Title: Protein disulfide-isomerase erp38 (erp38), Neurospora crassa [Q92249]

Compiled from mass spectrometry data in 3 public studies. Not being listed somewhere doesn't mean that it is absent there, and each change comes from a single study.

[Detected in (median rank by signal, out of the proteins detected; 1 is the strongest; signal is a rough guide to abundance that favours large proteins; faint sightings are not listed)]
  mycelium — #280 of 3600 (1 study)
  cultured cells — #340 of 3200 (2 studies, 300 to 380)
  conidia — #360 of 3600 (1 study)